# Aedes aegypti 5564011 – Molybdopterin cofactor sulfurase (mosc)

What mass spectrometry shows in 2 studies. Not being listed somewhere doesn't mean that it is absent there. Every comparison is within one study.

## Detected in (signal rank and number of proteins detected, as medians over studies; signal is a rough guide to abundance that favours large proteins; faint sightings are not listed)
• Aag-2 cells (Aedes aegypti with Chikungunya virus) [rank 600 of 1300 (1 study)]
• Aag-2 cells [rank 740 of 1400 (1 study)]
• testis (Aedes aegypti with Wolbachia pipientis) [rank 1100 of 2400 (1 study)]